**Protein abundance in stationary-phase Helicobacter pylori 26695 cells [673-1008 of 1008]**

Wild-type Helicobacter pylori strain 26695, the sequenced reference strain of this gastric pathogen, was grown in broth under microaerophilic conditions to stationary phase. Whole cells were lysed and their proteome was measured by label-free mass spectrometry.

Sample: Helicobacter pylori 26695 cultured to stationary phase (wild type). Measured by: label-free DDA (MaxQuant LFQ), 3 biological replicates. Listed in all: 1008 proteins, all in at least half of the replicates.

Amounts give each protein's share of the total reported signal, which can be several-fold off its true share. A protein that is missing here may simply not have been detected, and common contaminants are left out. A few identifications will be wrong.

Ribulose-phosphate 3-epimerase (rpe): 65 ppm; Uncharacterized RNA pseudouridine synthase HP_0956 (HP_0956): 65 ppm; Phosphopantetheine adenylyltransferase (coaD): 64 ppm; Anti-codon nuclease masking agent (PrrB) (HP_0790): 64 ppm; Chemotaxis protein CheV2 (cheV2): 64 ppm; Restriction endonuclease (HP_0482): 64 ppm; Thymidylate kinase (tmk): 64 ppm; Cag pathogenicity island protein (Cag16) (HP_0537): 64 ppm; Flagellar P-ring protein (flgI): 64 ppm; Quinolinate synthase (nadA): 63 ppm; SH3 domain-containing protein (HP_1349): 63 ppm; Pseudaminic acid cytidylyltransferase and UDP-2,4-diacetamido-2,4,6-trideoxy-beta-L-altropyranose hydrolase (HP_0326): 63 ppm; ABC transporter, ATP-binding protein (HI1087) (HP_1465): 63 ppm; Putative methylthiotransferase HP_0285 (HP_0285): 62 ppm; Relaxase (HP_0868): 62 ppm; Urease accessory protein UreH (ureH): 60 ppm; Anaphase-promoting protein (HP_1479): 59 ppm; Chorismate synthase (aroC): 59 ppm; Flagellum site-determining protein YlxH (ylxH): 58 ppm; Uncharacterized protein HP_1531 (HP_1531): 58 ppm; S-adenosylmethionine:tRNA ribosyltransferase-isomerase (queA): 58 ppm; Hydrogenase maturation factor (HP_0898): 58 ppm; Dot/Icm system substrate protein LidA (HP_1333): 58 ppm; Sensor histidine kinase FlgS (flgS): 58 ppm; Bifunctional enzyme IspD/IspF (ispDF): 58 ppm; Conserved hypothetical integral membrane protein (HP_0284): 57 ppm.
Conserved hypothetical integral membrane protein (HP_0952): 57 ppm; Aspartate carbamoyltransferase catalytic subunit (pyrB): 57 ppm; Short chain alcohol dehydrogenase (HP_0357): 57 ppm; Phosphatidylserine decarboxylase proenzyme (psd): 57 ppm; Flagellar export protein (FliH) (HP_0353): 56 ppm; Glutamyl-tRNA reductase (hemA): 56 ppm; Conserved hypothetical ATP-binding protein (HP_0066): 56 ppm; Endoribonuclease VapD (vapD): 56 ppm; Lipoprotein (HP_0838): 55 ppm; Methionyl-tRNA formyltransferase (fmt): 55 ppm; Copper resistance protein CopD (HP_1502): 55 ppm; HlyC/CorC family transporter (HP_1490): 55 ppm; Indole-3-glycerol-phosphate synthase (HP_0276): 54 ppm; Inner membrane protein ykgB (HP_0565): 54 ppm; Flagellar motor switch protein FliN (HP_0584): 53 ppm; NifS-like protein (HP_0405): 53 ppm; Flagellum-specific ATP synthase (fliI): 52 ppm; Uncharacterized protein (HP_1384): 52 ppm; Lipase-like protein (HP_1489): 51 ppm; ABC transporter, ATP-binding protein (YhcG) (HP_1220): 51 ppm; Queuine tRNA-ribosyltransferase (tgt): 51 ppm; Ribosomal RNA small subunit methyltransferase A (rsmA): 50 ppm; Lipoprotein (HP_0018): 50 ppm; R4 protein (O25555): 50 ppm; Aspartate 1-decarboxylase (panD): 50 ppm; HIT domain-containing protein (HP_0741): 49 ppm.
Outer membrane protein HefD (HP_0971): 49 ppm; DUF3971 domain-containing protein (HP_0586): 49 ppm; Thiamin biosynthesis protein (ThiF) (HP_0814): 48 ppm; Fimbrial assembly family protein (HP_0272): 48 ppm; Transcription-repair-coupling factor (mfd): 48 ppm; Flagellin A (flaA): 48 ppm; tRNA pseudouridine synthase D (truD): 48 ppm; Flagellar M-ring protein (HP_0351): 48 ppm; Cell division protein (FtsH) (HP_0286): 48 ppm; ATP-dependent dethiobiotin synthetase BioD (bioD): 47 ppm; Pyridoxal phosphate homeostasis protein (HP_0395): 47 ppm; Shikimate kinase (aroK): 47 ppm; PHB domain-containing protein (HP_0248): 47 ppm; Jag_N domain-containing protein (HP_1451): 47 ppm; Dual-specificity RNA methyltransferase RlmN (rlmN): 47 ppm; DUF115 domain-containing protein (HP_0465): 46 ppm; Large ribosomal subunit protein bL17 (rplQ): 46 ppm; Outer membrane protein (Omp25) (HP_1156): 46 ppm; DUF3972 domain-containing protein (HP_0406): 45 ppm; Sigma-54 interacting protein (HP_0792): 45 ppm; Bifunctional NAD(P)H-hydrate repair enzyme Nnr (nnr): 45 ppm; CDP-diacylglycerol pyrophosphatase (cdh): 44 ppm; Nucleotidyl transferase AbiEii/AbiGii toxin family protein (HP_0994): 44 ppm; Glutamine ABC transporter, ATP-binding protein (GlnQ) (HP_1171): 44 ppm; Hydrogenase expression/formation protein (HypE) (HP_0047): 44 ppm; Biotin synthase (bioB): 43 ppm.
Large ribosomal subunit protein bL31 (rpmE): 43 ppm; Toxin-like outer membrane protein (HP_0610): 42 ppm; Ferrodoxin-like protein (HP_1508): 42 ppm; Chaperone protein (HP_0060): 42 ppm; Type III pantothenate kinase (coaX): 41 ppm; Small-conductance mechanosensitive channel (HP_0983): 41 ppm; YtkA domain-containing protein (HP_1326): 41 ppm; Uncharacterized protein (HP_1324): 40 ppm; Ribosomal RNA small subunit methyltransferase G (rsmG): 40 ppm; Conserved hypothetical integral membrane protein (HP_0787): 39 ppm; DNA repair protein RadA (radA): 39 ppm; Periplasmic protein (HP_0555): 39 ppm; Protein trl (trl): 39 ppm; Aminopyrimidine aminohydrolase (HP_1287): 39 ppm; Glycosyltransferase 9 family protein (HP_1283): 38 ppm; Endoribonuclease VapD homolog (HP_0967): 38 ppm; Uncharacterized protein (HP_0061): 38 ppm; Peptidyl-tRNA hydrolase (pth): 38 ppm; Urease accessory protein UreF (ureF): 38 ppm; DNA processing chain A (DprA) (HP_0333): 38 ppm; Dipeptide ABC transporter, permease protein (DppB) (HP_0299): 38 ppm; Dihydrofolate synthase/folylpolyglutamate synthase (HP_1545): 38 ppm; Probable tRNA-dihydrouridine synthase (dus): 38 ppm; Disulfide bond formation protein B (HP_0595): 37 ppm; DUF262 domain-containing protein (HP_1397): 36 ppm; UPF0763 protein HP_0664 (HP_0664): 36 ppm.
tRNA (guanine-N(1)-)-methyltransferase (trmD): 36 ppm; Geranyltranstransferase (IspA) (HP_0929): 35 ppm; KH domain-containing protein (HP_1150): 35 ppm; Cation efflux system protein (CzcA) (HP_0969): 35 ppm; UDP-N-acetylenolpyruvoylglucosamine reductase (murB): 35 ppm; Motility protein B (motB): 35 ppm; 1-deoxy-D-xylulose 5-phosphate reductoisomerase (dxr): 34 ppm; Prephenate dehydrogenase (TyrA) (HP_1380): 34 ppm; Outer membrane protein (Omp26) (HP_1157): 34 ppm; Biotin operon repressor/biotin acetyl coenzyme A carboxylase synthetase (BirA) (HP_1140): 34 ppm; Multidrug resistance protein (MsbA) (HP_1082): 33 ppm; Dipeptide ABC transporter, permease protein (DppC) (HP_0300): 33 ppm; Flagellar hook-associated protein 2 (fliD): 33 ppm; Homoserine kinase (thrB): 33 ppm; Uncharacterized protein HP_0920 (HP_0920): 33 ppm; DNA-binding response regulator (HP_1065): 32 ppm; TPR_REGION domain-containing protein (HP_1493): 32 ppm; Anthranilate synthase component 1 (trpE): 32 ppm; Uncharacterized protein HP_0386 (HP_0386): 31 ppm; Na(+)/H(+) antiporter NhaA (nhaA): 31 ppm; DdrB-ParB domain-containing protein (HP_0488): 31 ppm; Putative heat shock protein (HspR) (HP_1025): 31 ppm; Membrane bound endonuclease (Nuc) (HP_0323): 31 ppm; 8-amino-7-oxononanoate synthase (HP_0598): 31 ppm; Putative biopolymer transport protein ExbB-like 1 (HP_1130): 31 ppm; Osmoprotection protein (ProV) (HP_0819): 30 ppm.
Type III restriction enzyme R protein (Res) (HP_0592): 30 ppm; Orotidine 5'-phosphate decarboxylase (pyrF): 30 ppm; ATP-binding protein (HP_0729): 30 ppm; Phosphoserine phosphatase (HP_0652): 30 ppm; DUF374 domain-containing protein (HP_0270): 29 ppm; CAG pathogenicity island protein 12 (cagT): 29 ppm; Multidrug resistance protein (HetA) (HP_1206): 29 ppm; Polar flagellin (FlaG) (HP_0751): 29 ppm; ATP-dependent C1p protease (ClpA) (HP_0033): 28 ppm; Ferrochelatase (hemH): 28 ppm; DNA helicase (HP_0911): 28 ppm; IS701 family transposase (HP_0781): 28 ppm; Transcriptional regulatory protein CrdR (crdR): 28 ppm; LPP20 lipofamily protein (HP_0836): 27 ppm; Conjugative transfer regulon protein (TrbB) (HP_1421): 27 ppm; Protein-L-isoaspartate O-methyltransferase (pcm): 27 ppm; Conserved hypothetical secreted protein (HP_0506): 27 ppm; Outer membrane protein assembly factor BamD (bamD): 26 ppm; Penta-phosphate guanosine-3-pyrophosphohydrolase (SpoT) (HP_0775): 25 ppm; Aldolase_II domain-containing protein (HP_0112): 25 ppm; PZ11b (HP_1005): 25 ppm; Oligopeptide ABC transporter, ATP-binding protein (OppD) (HP_0250): 25 ppm; Endolytic murein transglycosylase (mltG): 25 ppm; Recombination protein RecR (recR): 25 ppm; Riboflavin biosynthesis protein (RibG) (HP_1505): 25 ppm; tRNA U34 carboxymethyltransferase (cmoB): 25 ppm.
Lipopolysaccharide heptosyltransferase family protein (HP_1284): 25 ppm; Exodeoxyribonuclease 7 large subunit (xseA): 25 ppm; DNA helicase (HP_1478): 24 ppm; Molybdopterin synthase catalytic subunit (moaE): 24 ppm; Iron-regulated outer membrane protein (FrpB) (HP_0876): 24 ppm, seen in 2 of 3; Inner membrane protein (HP_0149): 24 ppm; Ribosome-binding factor A (rbfA): 24 ppm; Carboxy-S-adenosyl-L-methionine synthase (cmoA): 24 ppm; DUF2147 domain-containing protein (HP_1028): 24 ppm; Shikimate dehydrogenase (NADP(+)) (aroE): 24 ppm; SpoU_sub_bind domain-containing protein (HP_0553): 24 ppm; 6-carboxy-5,6,7,8-tetrahydropterin synthase (queD): 23 ppm; ATP-binding protein (HP_0065): 23 ppm; DUF2219 domain-containing protein (HP_0694): 23 ppm; Lipopolysaccharide 1,2-glucosyltransferase (RfaJ) (HP_0159): 23 ppm; DUF1524 domain-containing protein (HP_0513): 23 ppm; Oligopeptide ABC transporter, periplasmic oligopeptide-binding protein (OppA) (HP_1252): 23 ppm; Flagellar protein FliL (HP_0809): 22 ppm; Ribosome maturation factor RimM (rimM): 22 ppm; Dynamin_N domain-containing protein (HP_0966): 22 ppm; SigmaW regulon antibacterial (HP_0622): 22 ppm; UDP-N-acetylglucosamine--N-acetylmuramyl-(pentapeptide) pyrophosphoryl-undecaprenol N-acetylglucosamine transferase (murG): 22 ppm; Endoribonuclease YbeY (ybeY): 22 ppm; Lipoprotein (HP_0833): 21 ppm; TonB_C domain-containing protein (HP_0582): 21 ppm; Putative biopolymer transport protein ExbB-like 2 (HP_1445): 21 ppm.
Secretoglobin family 1D member 2 (HP_0203): 21 ppm; Type II toxin-antitoxin system mRNA interferase toxin, RelE/StbE family (HP_0892): 21 ppm; FolB domain-containing protein (HP_1510): 21 ppm; Diaminopimelate epimerase (dapF): 20 ppm; Adenosylmethionine-8-amino-7-oxononanoate aminotransferase (bioA): 20 ppm; Outer-membrane lipoprotein carrier protein (lolA): 20 ppm; Flagellar hook-basal body complex protein FliE (fliE): 20 ppm; DUF1574 domain-containing protein (HP_0856): 20 ppm; Acyl-CoA thioesterase YbgC (ybgC): 19 ppm; Outer membrane protein (Omp10) (HP_0324): 19 ppm; Recombination-associated protein RdgC (HP_0271): 19 ppm; Hydrolase TatD (HP_1573): 19 ppm; DUF1542 domain-containing protein (O25232): 19 ppm, seen in 2 of 3; Guanosine pentaphosphate phosphohydrolase (GppA) (HP_0278): 19 ppm; Peptide transporter CstA (cstA): 19 ppm; Flagellar secretion chaperone FliS (HP_0753): 19 ppm; Flagellar basal body protein (HP_0908): 18 ppm; Coenzyme A biosynthesis bifunctional protein CoaBC (coaBC): 18 ppm; Replication-associated recombination protein A (HP_1026): 18 ppm; Cell division protein (FtsI) (HP_1556): 18 ppm; DNA primase (dnaG): 18 ppm; Protease HtpX homolog (htpX): 18 ppm; Ribosomal RNA small subunit methyltransferase E (rsmE): 18 ppm; Outer membrane beta-barrel protein (HP_1453): 17 ppm; SPOR domain-containing protein (HP_0384): 17 ppm; Amino acid permease (RocE) (HP_1017): 17 ppm.
3-deoxy-D-manno-octulosonic acid transferase (HP_0957): 17 ppm; Cag pathogenicity island protein (Cag9) (HP_0529): 17 ppm; TIR domain-containing protein (HP_0673): 17 ppm; Uncharacterized metallophosphoesterase HP_1044 (HP_1044): 17 ppm; NADPH-dependent 7-cyano-7-deazaguanine reductase (queF): 17 ppm; Ribonuclease 3 (rnc): 17 ppm; Uncharacterized MscS family protein HP_0415 (HP_0415): 16 ppm; Conserved hypothetical ATP-binding protein (HP_0312): 16 ppm; DUF874 family protein (HP_0120): 16 ppm; Basal-body rod modification protein FlgD (HP_0907): 16 ppm; Dephospho-CoA kinase (coaE): 16 ppm; Ribosomal RNA small subunit methyltransferase I (rsmI): 16 ppm; NAD kinase (nadK): 16 ppm; Polymerase (HP_1039): 16 ppm; ToxR-activated gene (TagE) (HP_1544): 16 ppm; Methyltransferase (HP_0092): 15 ppm; DNA-directed DNA polymerase (HP_1387): 15 ppm; D-glycero-beta-D-manno-heptose-1,7-bisphosphate 7-phosphatase (gmhB): 15 ppm; Molybdopterin converting factor, subunit 1 (MoaD) (HP_0801): 15 ppm; UDP-N-acetylmuramoylalanine--D-glutamate ligase (murD): 15 ppm; Outer membrane beta-barrel protein HofF (HP_0788): 15 ppm; Putative zinc metalloprotease HP_0258 (HP_0258): 15 ppm; Ribosomal RNA small subunit methyltransferase H (rsmH): 15 ppm; Hydrogenase expression/formation protein (HypC) (HP_0899): 15 ppm; Reverse transcriptase domain-containing protein (HP_0820): 15 ppm; Outer membrane protein (Omp4) (HP_0127): 15 ppm.
CAG pathogenicity island protein 13 (cagS): 15 ppm; Alpha-(1,3)-fucosyltransferase (HP_0651): 15 ppm; ATP-dependent Clp protease adapter protein ClpS (clpS): 15 ppm; Conserved hypothetical integral membrane protein (HP_1487): 15 ppm; Flagellar basal-body rod protein FlgG (HP_1585): 15 ppm; Outer membrane beta-barrel protein (HP_1055): 14 ppm; LPG_synthase_C domain-containing protein (HP_0292): 14 ppm, seen in 2 of 3; Laminin subunit alpha-2 (HP_0367): 14 ppm; Ribonuclease R (rnr): 14 ppm; Peptidoglycan-binding protein LysM (HP_1359): 14 ppm; LPS biosynthesis protein (HP_1578): 14 ppm; Probable GTP-binding protein EngB (engB): 13 ppm; 7-carboxy-7-deazaguanine synthase (queE): 13 ppm; OstA-like_N domain-containing protein (HP_1568): 13 ppm; Lipopolysaccharide heptosyltransferase-1 (RfaC) (HP_0279): 13 ppm; Endonuclease III (HP_0602): 13 ppm; Lipopolysaccharide 1,2-glucosyltransferase (RfaJ) (HP_1416): 13 ppm, seen in 2 of 3; Uncharacterized protein HP_0495 (HP_0495): 12 ppm, seen in 2 of 3; Riboflavin biosynthesis protein (HP_1087): 12 ppm; tRNA N6-adenosine threonylcarbamoyltransferase (tsaD): 12 ppm; Outer membrane protein (Omp15) (HP_0706): 12 ppm; ATP synthase protein MI25 (HP_0273): 12 ppm; Holliday junction branch migration complex subunit RuvA (ruvA): 12 ppm; Flagellar biosynthesis protein FlhA (flhA): 12 ppm; Serine acetyltransferase (cysE): 12 ppm; Methyltransferase (HP_1368): 12 ppm.
Flagellar L-ring protein (flgH): 12 ppm; Uncharacterized protein (HP_0337): 12 ppm; Cell division membrane protein (FtsX) (HP_0749): 11 ppm; Lipid-A-disaccharide synthase (lpxB): 11 ppm; Cell division protein (FtsE) (HP_0748): 11 ppm; Conserved hypothetical integral membrane protein (HP_0234): 11 ppm; Cbb3-type cytochrome c oxidase subunit Q (CcoQ) (HP_0146): 11 ppm, seen in 2 of 3; YlxR domain-containing protein (HP_1049): 11 ppm; Oligopeptide ABC transporter, permease protein (OppB) (HP_1251): 11 ppm; Ribosomal protein L11 methyltransferase (prmA): 10 ppm; Methyltransferase (HP_1352): 10 ppm; FlgM domain-containing protein (HP_1122): 10 ppm; Type I restriction enzyme endonuclease subunit (HP_1402): 9.9 ppm; Hydroxymethylpyrimidine/phosphomethylpyrimidine kinase (thiD): 9.8 ppm; RNA pyrophosphohydrolase (rppH): 9.8 ppm; Restriction endonuclease (HP_0053): 9.7 ppm; DUF874 family protein (HP_1187): 9.6 ppm; Bifunctional dihydropteroate synthase/dihydropteroate reductase (folP): 9.4 ppm; IS605 transposase (TnpB) (O34945): 9.3 ppm; TPR_REGION domain-containing protein (HP_0168): 9.3 ppm; Lipoprotein (HP_1546): 9.3 ppm; SH3b domain-containing protein (HP_1250): 9.1 ppm; TPR_REGION domain-containing protein (HP_0660): 9.1 ppm; ABC transporter, ATP-binding protein (HP_0613): 9.1 ppm; Glutamate racemase (murI): 9 ppm; CRISPR-associated endonuclease Cas9 (HP_0424): 8.9 ppm.
Phage holin family protein (HP_0338): 8.8 ppm, seen in 2 of 3; N-acetyltransferase domain-containing protein (HP_0935): 8.8 ppm, seen in 2 of 3; Uroporphyrinogen-III synthase (HP_1224): 8.6 ppm; TPR_REGION domain-containing protein (HP_0627): 8.6 ppm; Beta-lactamase (HP_0628): 8.2 ppm, seen in 2 of 3; Fibronectin/fibrinogen-binding protein (HP_1392): 8.1 ppm; Site-specific DNA-methyltransferase (adenine-specific) (HP_1208): 8 ppm; Septum formation initiator (HP_0708): 7.8 ppm; ABC transporter, ATP-binding protein (HP_0179): 7.7 ppm, seen in 2 of 3; Outer membrane protein (Omp14) (HP_0671): 7.7 ppm, seen in 2 of 3; Molybdopterin biosynthesis protein (MoeB) (HP_0755): 7.6 ppm; Cell filamentation protein (Fic) (HP_1159): 7.5 ppm, seen in 2 of 3; VirB4 homolog (VirB4) (HP_0017): 7.4 ppm; Putative phosphate permease HP_1491 (HP_1491): 7.4 ppm, seen in 2 of 3; Outer membrane protein (HP_0726): 7.4 ppm, seen in 2 of 3; Chorismate mutase (HP_0291): 7.3 ppm, seen in 2 of 3; SMI1_KNR4 domain-containing protein (HP_0064): 7.2 ppm, seen in 2 of 3; UPF0029 domain-containing protein (HP_1485): 7 ppm; NH(3)-dependent NAD(+) synthetase (nadE): 6.9 ppm, seen in 2 of 3; Glyco_trans_2-like domain-containing protein (HP_0102): 6.9 ppm; GTPase Era (era): 6.7 ppm; Outer membrane protein P1 (OmpP1) (HP_0839): 6.3 ppm, seen in 2 of 3; ABC transporter, ATP-binding protein (HP_0715): 6.2 ppm; Ribonuclease HI (rnhA): 6.1 ppm; Heme chaperone HemW (HP_1226): 6 ppm, seen in 2 of 3; UPF0102 protein HP_0823 (HP_0823): 5.9 ppm, seen in 2 of 3.
Probable short-chain type dehydrogenase/reductase VdlC (vdlC): 5.8 ppm; Peptidase_M23 domain-containing protein (HP_0750): 5.8 ppm, seen in 2 of 3; Hydroxyethylthiazole kinase (thiM): 5.6 ppm; Protein hydE (HP_0635): 5.5 ppm, seen in 2 of 3; Tryptophan biosynthesis protein TrpCF (trpC): 5.3 ppm, seen in 2 of 3; Sua5 YciO YrdC YwlC family protein (HP_0918): 5.1 ppm, seen in 2 of 3; Uncharacterized protein HP_0190 (HP_0190): 4.8 ppm, seen in 2 of 3; Sodium/glutamate symporter (HP_1506): 4.8 ppm; Site-specific DNA-methyltransferase (adenine-specific) (HP_1403): 4.7 ppm, seen in 2 of 3; Beta-lactamase (HP_0519): 4.7 ppm, seen in 2 of 3; Sec-independent protein translocase protein TatB (tatB): 4.6 ppm, seen in 2 of 3; Phosphoribosyltransferase (HP_1214): 4.4 ppm, seen in 2 of 3; Outer membrane protein HomC (HP_0373): 4.4 ppm, seen in 2 of 3; DUF874 family protein (HP_1188): 4.3 ppm, seen in 2 of 3; Para-aminobenzoate synthetase (PabB) (HP_0293): 3.9 ppm, seen in 2 of 3; Energy transducer TonB (HP_1127): 3.9 ppm, seen in 2 of 3; Carbamoyltransferase HypF (HP_0048): 3.9 ppm, seen in 2 of 3; Conserved hypothetical integral membrane protein (HP_1486): 3.9 ppm, seen in 2 of 3; DNA polymerase III delta prime subunit (HolB) (HP_1231): 3.5 ppm, seen in 2 of 3; Outer membrane beta-barrel protein HofA (HP_0563): 3.3 ppm, seen in 2 of 3; Neuraminyllactose-binding hemagglutinin (HP_0410): 3.3 ppm; Replication restart protein PriA (priA): 2.9 ppm, seen in 2 of 3; Sodium-dependent transporter (HuNaDC-1) (HP_0214): 2.8 ppm, seen in 2 of 3; 2-amino-4-hydroxy-6-hydroxymethyldihydropteridine pyrophosphokinase (folK): 2.3 ppm, seen in 2 of 3.